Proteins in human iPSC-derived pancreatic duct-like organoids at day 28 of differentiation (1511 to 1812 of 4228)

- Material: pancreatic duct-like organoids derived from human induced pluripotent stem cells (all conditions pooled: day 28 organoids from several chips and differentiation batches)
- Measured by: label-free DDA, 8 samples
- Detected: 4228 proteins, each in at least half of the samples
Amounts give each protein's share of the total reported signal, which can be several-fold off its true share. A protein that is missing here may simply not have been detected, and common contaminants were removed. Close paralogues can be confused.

symbol	name	abundance (ppm)
ECHDC3	Enoyl-CoA hydratase domain-containing protein 3, mitochondrial	94
RBM8A	RNA-binding protein 8A	94
NDUFS7	NADH dehydrogenase [ubiquinone] iron-sulfur protein 7, mitochondrial	94
RAB5A	Ras-related protein Rab-5A	94
MSH6	DNA mismatch repair protein Msh6	94
CTPS2	CTP synthase 2	94
SEC16A	Protein transport protein Sec16A	94
LYZ	Lysozyme C	94
CHGA	Chromogranin-A	94
KDSR	3-ketodihydrosphingosine reductase	94
GSPT1	Eukaryotic peptide chain release factor GTP-binding subunit ERF3A	93
CTPS1	CTP synthase 1	93
SYNGR2	Synaptogyrin-2	93
NDUFS8	NADH dehydrogenase [ubiquinone] iron-sulfur protein 8, mitochondrial	93
ADRM1	Proteasomal ubiquitin receptor ADRM1	93
CSRP1	Cysteine and glycine-rich protein 1	93
MCU	Calcium uniporter protein, mitochondrial	93
FLII	Protein flightless-1 homolog	92
NDUFB11	NADH dehydrogenase [ubiquinone] 1 beta subcomplex subunit 11, mitochondrial	92
SCAMP1	Secretory carrier-associated membrane protein 1	92
POFUT1	GDP-fucose protein O-fucosyltransferase 1	92
SLC2A1	Solute carrier family 2, facilitated glucose transporter member 1	91
DDX46	Probable ATP-dependent RNA helicase DDX46	91
ACIN1	Apoptotic chromatin condensation inducer in the nucleus	91
ABCF3	ATP-binding cassette sub-family F member 3	91
USP47	Ubiquitin carboxyl-terminal hydrolase 47	91
ADPRS	ADP-ribosylhydrolase ARH3	91
CCDC47	PAT complex subunit CCDC47	91
GFUS	GDP-L-fucose synthase	91
GGT1	Glutathione hydrolase 1 proenzyme	90
NAE1	NEDD8-activating enzyme E1 regulatory subunit	90
TPD52	Tumor protein D52	90
ENPP4	Bis(5'-adenosyl)-triphosphatase ENPP4	90
COX7C	Cytochrome c oxidase subunit 7C, mitochondrial	90
GPS1	COP9 signalosome complex subunit 1	90
SOD1	Superoxide dismutase [Cu-Zn]	90
STT3B	Dolichyl-diphosphooligosaccharide--protein glycosyltransferase subunit STT3B	90
ENOPH1	Enolase-phosphatase E1	90
AGK	Acylglycerol kinase, mitochondrial	89
ETHE1	Persulfide dioxygenase ETHE1, mitochondrial	89
CHID1	Chitinase domain-containing protein 1	89
GPC1	Glypican-1	89
DYNLRB1	Dynein light chain roadblock-type 1	89
HOOK1	Protein Hook homolog 1	89
DPYSL5	Dihydropyrimidinase-related protein 5	89
DAP3	Small ribosomal subunit protein mS29	89
CYP20A1	Cytochrome P450 20A1	89
MVD	Diphosphomevalonate decarboxylase	89
DBNL	Drebrin-like protein	88
SH3GLB2	Endophilin-B2	88
PTPN11	Tyrosine-protein phosphatase non-receptor type 11	88
PSMB6	Proteasome subunit beta type-6	88
SRSF9	Serine/arginine-rich splicing factor 9	88
FNTA	Protein farnesyltransferase/geranylgeranyltransferase type-1 subunit alpha	88
CUL2	Cullin-2	88
FXR1	RNA-binding protein FXR1	88
TNPO3	Transportin-3	88
RPS6KA3	Ribosomal protein S6 kinase alpha-3	88
TSPAN8	Tetraspanin-8	87
GPAA1	GPI-anchor transamidase component GPAA1	87
ITGA6	Integrin alpha-6	87
AASDHPPT	L-aminoadipate-semialdehyde dehydrogenase-phosphopantetheinyl transferase	87
ABCF1	ATP-binding cassette sub-family F member 1	87
ACSS2	Acetyl-coenzyme A synthetase, cytoplasmic	87
H6PD	GDH/6PGL endoplasmic bifunctional protein	87
TUBB6	Tubulin beta-6 chain	86
CEMIP2	Cell surface hyaluronidase CEMIP2	86
SDCBP	Syntenin-1	86
CLPP	ATP-dependent Clp protease proteolytic subunit, mitochondrial	86
RPS28	Small ribosomal subunit protein eS28	86
LPGAT1	Acyl-CoA:lysophosphatidylglycerol acyltransferase 1	86
HSDL1	Inactive hydroxysteroid dehydrogenase-like protein 1	86
DCUN1D1	DCN1-like protein 1	86
ACSL5	Long-chain-fatty-acid--CoA ligase 5	86
RAB21	Ras-related protein Rab-21	85
LSM6	U6 snRNA-associated Sm-like protein LSm6	85
CLDN1	Claudin-1	85
TRAPPC3	Trafficking protein particle complex subunit 3	85
RPL28	Large ribosomal subunit protein eL28	85
PMPCA	Mitochondrial-processing peptidase subunit alpha	85
LEMD2	LEM domain-containing protein 2	85
NXF1	Nuclear RNA export factor 1	85
KDELR1	ER lumen protein-retaining receptor 1	85
PPP3R1	Calcineurin subunit B type 1	84
MTREX	Exosome RNA helicase MTR4	84
PAK1	Serine/threonine-protein kinase PAK 1	84
NRBP1	Nuclear receptor-binding protein	84
SNAP23	Synaptosomal-associated protein 23	84
ATP6V1G1	V-type proton ATPase subunit G 1	84
REEP5	Receptor expression-enhancing protein 5	84
TRA2B	Transformer-2 protein homolog beta	83
CXADR	Coxsackievirus and adenovirus receptor	83
TBCB	Tubulin-folding cofactor B	83
ABHD12	Lysophosphatidylserine lipase ABHD12	83
PPID	Peptidyl-prolyl cis-trans isomerase D	83
SRSF7	Serine/arginine-rich splicing factor 7	83
BDH1	D-beta-hydroxybutyrate dehydrogenase, mitochondrial	83
FKBP8	Peptidyl-prolyl cis-trans isomerase FKBP8	83
LPP	Lipoma-preferred partner	83
SF3A2	Splicing factor 3A subunit 2	82
SERPINB2	Plasminogen activator inhibitor 2	82
ARMCX3	Armadillo repeat-containing X-linked protein 3	82
SLC4A4	Electrogenic sodium bicarbonate cotransporter 1	82
TCEA1	Transcription elongation factor A protein 1	82
UBXN1	UBX domain-containing protein 1	82
SEL1L	Protein sel-1 homolog 1	82
MTDH	Protein LYRIC	82
CNOT7	CCR4-NOT transcription complex subunit 7	82
U2AF1	Splicing factor U2AF 35 kDa subunit	82
BCKDHB	2-oxoisovalerate dehydrogenase subunit beta, mitochondrial	82
DHRS11	Dehydrogenase/reductase SDR family member 11	82
CRKL	Crk-like protein	82
GMPPB	Mannose-1-phosphate guanylyltransferase catalytic subunit beta	81
ARL8B	ADP-ribosylation factor-like protein 8B	81
CKMT1A	Creatine kinase U-type, mitochondrial	81
PREB	Guanine nucleotide-exchange factor SEC12	81
NDUFB7	NADH dehydrogenase [ubiquinone] 1 beta subcomplex subunit 7	81
TIAL1	Nucleolysin TIAR	81
NDUFV2	NADH dehydrogenase [ubiquinone] flavoprotein 2, mitochondrial	81
SEPTIN8	Septin-8	81
EIF3J	Eukaryotic translation initiation factor 3 subunit J	81
C11orf54	Ester hydrolase C11orf54	81
BTF3L4	Transcription factor BTF3 homolog 4	81
COX5B	Cytochrome c oxidase subunit 5B, mitochondrial	81
DDX42	ATP-dependent RNA helicase DDX42	81
THBS1	Thrombospondin-1	81
ACADSB	Short/branched chain specific acyl-CoA dehydrogenase, mitochondrial	80
NDUFB3	NADH dehydrogenase [ubiquinone] 1 beta subcomplex subunit 3	80
HMGB3	High mobility group protein B3	79
ENAH	Protein enabled homolog	79
BCAT2	Branched-chain-amino-acid aminotransferase, mitochondrial	79
YKT6	Synaptobrevin homolog YKT6	79
PEF1	Peflin	79
RIMOC1	RAB7A-interacting MON1-CCZ1 complex subunit 1	79
DNAJA2	DnaJ homolog subfamily A member 2	79
WDR18	WD repeat-containing protein 18	79
NIT1	Deaminated glutathione amidase	79
MOB1B	MOB kinase activator 1B	78
ACBD3	Golgi resident protein GCP60	78
GPR89B	Golgi pH regulator B	78
SEPHS1	Selenide, water dikinase 1	78
LRPAP1	Alpha-2-macroglobulin receptor-associated protein	78
PMPCB	Mitochondrial-processing peptidase subunit beta	78
HDAC2	Histone deacetylase 2	78
USP9X	Ubiquitin carboxyl-terminal hydrolase 9X	78
SLC27A2	Long-chain fatty acid transport protein 2	78
TOR1AIP2	Torsin-1A-interacting protein 2	78
YBX1	Y-box-binding protein 1	78
PTGES2	Prostaglandin E synthase 2	77
PPIH	Peptidyl-prolyl cis-trans isomerase H	77
CPE	Carboxypeptidase E	77
PDPR	Pyruvate dehydrogenase phosphatase regulatory subunit, mitochondrial	77
NDUFB5	NADH dehydrogenase [ubiquinone] 1 beta subcomplex subunit 5, mitochondrial	77
SLK	STE20-like serine/threonine-protein kinase	77
POLR2H	DNA-directed RNA polymerases I, II, and III subunit RPABC3	77
ARSB	Arylsulfatase B	77
PFKM	ATP-dependent 6-phosphofructokinase, muscle type	77
BAIAP2	BAR/IMD domain-containing adapter protein 2	77
HMBS	Porphobilinogen deaminase	77
TIPRL	TIP41-like protein	77
LMAN2L	VIP36-like protein	76
FNBP1L	Formin-binding protein 1-like	76
EIF2S2	Eukaryotic translation initiation factor 2 subunit 2	76
UQCR10	Cytochrome b-c1 complex subunit 9	76
PTPN23	Tyrosine-protein phosphatase non-receptor type 23	76
PRPF6	Pre-mRNA-processing factor 6	76
DNAJB1	DnaJ homolog subfamily B member 1	76
NOP58	Nucleolar protein 58	76
ELOB	Elongin-B	76
STX4	Syntaxin-4	76
CARS1	Cysteine--tRNA ligase, cytoplasmic	76
FBP1	Fructose-1,6-bisphosphatase 1	76
TMEM205	Transmembrane protein 205	76
GSDMA	Gasdermin-A	76
CPOX	Oxygen-dependent coproporphyrinogen-III oxidase, mitochondrial	76
TIMM50	Mitochondrial import inner membrane translocase subunit TIM50	75
MIA3	Transport and Golgi organization protein 1 homolog	75
TTC38	Tetratricopeptide repeat protein 38	75
PPP6C	Serine/threonine-protein phosphatase 6 catalytic subunit	75
LZIC	Protein LZIC	75
STOM	Stomatin	75
PUDP	Pseudouridine-5'-phosphatase	74
CCDC6	Coiled-coil domain-containing protein 6	74
LAS1L	Ribosomal biogenesis protein LAS1L	74
PLPBP	Pyridoxal phosphate homeostasis protein	74
KDM1A	Lysine-specific histone demethylase 1A	74
CTNNBL1	Beta-catenin-like protein 1	74
PMM2	Phosphomannomutase 2	74
CD276	CD276 antigen	74
AASS	Alpha-aminoadipic semialdehyde synthase, mitochondrial	73
STX3	Syntaxin-3	73
DNAJC9	DnaJ homolog subfamily C member 9	73
IRF6	Interferon regulatory factor 6	73
POLR2A	DNA-directed RNA polymerase II subunit RPB1	73
SCRN1	Secernin-1	73
SARS2	Serine--tRNA ligase, mitochondrial	73
AK1	Adenylate kinase isoenzyme 1	73
GBF1	Golgi-specific brefeldin A-resistance guanine nucleotide exchange factor 1	73
RAB3GAP2	Rab3 GTPase-activating protein non-catalytic subunit	73
HM13	Signal peptide peptidase	73
SLC25A20	Mitochondrial carnitine/acylcarnitine carrier protein	73
P4HA1	Prolyl 4-hydroxylase subunit alpha-1	73
SLC35A4	SLC35A4 upstream open reading frame protein	73
SPAG9	C-Jun-amino-terminal kinase-interacting protein 4	73
MTX1	Metaxin-1	72
CBS	Cystathionine beta-synthase-like protein	72
LIPA	Lysosomal acid lipase/cholesteryl ester hydrolase	72
CERS2	Ceramide synthase 2	72
FMO1	Flavin-containing monooxygenase 1	72
HMGA2	High mobility group protein HMGI-C	72
HCCS	Holocytochrome c-type synthase	72
PFDN2	Prefoldin subunit 2	72
RBM25	RNA-binding protein 25	72
ARHGEF1	Rho guanine nucleotide exchange factor 1	72
FTL	Ferritin light chain	72
RUFY1	RUN and FYVE domain-containing protein 1	71
NDUFB8	NADH dehydrogenase [ubiquinone] 1 beta subcomplex subunit 8, mitochondrial	71
NDUFA12	NADH dehydrogenase [ubiquinone] 1 alpha subcomplex subunit 12	71
EPB41L2	Band 4.1-like protein 2	71
DPY30	Protein dpy-30 homolog	71
LAMTOR2	Ragulator complex protein LAMTOR2	71
MACROH2A2	Core histone macro-H2A.2	71
MESD	LRP chaperone MESD	71
SMARCC2	SWI/SNF complex subunit SMARCC2	71
DYNLT1	Dynein light chain Tctex-type 1	71
HINT2	Adenosine 5'-monophosphoramidase HINT2	71
AP3M1	AP-3 complex subunit mu-1	71
CUL4B	Cullin-4B	70
CSTB	Cystatin-B	70
RPL34	Large ribosomal subunit protein eL34	70
SART3	Spliceosome associated factor 3, U4/U6 recycling protein	70
RPS26	Small ribosomal subunit protein eS26	70
FKBP1A	Peptidyl-prolyl cis-trans isomerase FKBP1A	70
COASY	Bifunctional coenzyme A synthase	70
KIAA0319L	Dyslexia-associated protein KIAA0319-like protein	70
PSMD10	26S proteasome non-ATPase regulatory subunit 10	70
MRPS27	Small ribosomal subunit protein mS27	69
RSU1	Ras suppressor protein 1	69
ACY1	Aminoacylase-1	69
SWAP70	Switch-associated protein 70	69
PRAF2	PRA1 family protein 2	69
CLPX	ATP-dependent clpX-like chaperone, mitochondrial	68
PPIL1	Peptidyl-prolyl cis-trans isomerase-like 1	68
TPM1	Tropomyosin alpha-1 chain	68
RAB3GAP1	Rab3 GTPase-activating protein catalytic subunit	68
CDH2	Cadherin-2	68
SBDS	Ribosome maturation protein SBDS	68
GOLGB1	Golgin subfamily B member 1	68
PSIP1	PC4 and SFRS1-interacting protein	68
HGS	Hepatocyte growth factor-regulated tyrosine kinase substrate	68
HNRNPLL	Heterogeneous nuclear ribonucleoprotein L-like	68
JPT2	Jupiter microtubule associated homolog 2	68
TUBG1	Tubulin gamma-1 chain	68
CTBP2	C-terminal-binding protein 2	68
ANKFY1	Rabankyrin-5	68
SGPL1	Sphingosine-1-phosphate lyase 1	67
ATXN2L	Ataxin-2-like protein	67
PRKAA1	5'-AMP-activated protein kinase catalytic subunit alpha-1	67
FAH	Fumarylacetoacetase	67
SNX9	Sorting nexin-9	67
NDRG1	Protein NDRG1	67
OCLN	Occludin	67
IKBIP	Inhibitor of nuclear factor kappa-B kinase-interacting protein	67
CRK	Adapter molecule crk	67
PIGK	GPI-anchor transamidase	67
BZW2	eIF5-mimic protein 1	67
PGAM5	Serine/threonine-protein phosphatase PGAM5, mitochondrial	67
MAT2B	Methionine adenosyltransferase 2 subunit beta	67
TMEM97	Sigma intracellular receptor 2	67
GLUL	Glutamine synthetase	66
VWA5A	von Willebrand factor A domain-containing protein 5A	66
DSG3	Desmoglein-3	66
NQO2	Ribosyldihydronicotinamide dehydrogenase [quinone]	66
PRPF4	U4/U6 small nuclear ribonucleoprotein Prp4	66
DRG1	Developmentally-regulated GTP-binding protein 1	66
FTO	Alpha-ketoglutarate-dependent dioxygenase FTO	66
CA3	Carbonic anhydrase 3	66
NID1	Nidogen-1	66
RECQL	ATP-dependent DNA helicase Q1	66
CARMIL1	F-actin-uncapping protein LRRC16A	66
NIF3L1	NIF3-like protein 1	66
UCHL5	Ubiquitin carboxyl-terminal hydrolase isozyme L5	66
CBX5	Chromobox protein homolog 5	66
PTCD3	Small ribosomal subunit protein mS39	65
NDUFS4	NADH dehydrogenase [ubiquinone] iron-sulfur protein 4, mitochondrial	65
GUSB	Beta-glucuronidase	65
CCDC90B	Coiled-coil domain-containing protein 90B, mitochondrial	65
AP2M1	AP-2 complex subunit mu	65
MAD2L1	Mitotic spindle assembly checkpoint protein MAD2A	65
PEX11B	Peroxisomal membrane protein 11B	65
ARFIP1	Arfaptin-1	65
RAB6A	Ras-related protein Rab-6A	65
GCDH	Glutaryl-CoA dehydrogenase, mitochondrial	65
DIDO1	Death-inducer obliterator 1	65
RMDN1	Regulator of microtubule dynamics protein 1	65
ITGB5	Integrin beta-5	65
TOP2B	DNA topoisomerase 2-beta	64
DDX18	ATP-dependent RNA helicase DDX18	64
ZYX	Zyxin	64
COTL1	Coactosin-like protein	64
RER1	Protein RER1	64
PACSIN2	Protein kinase C and casein kinase substrate in neurons protein 2	64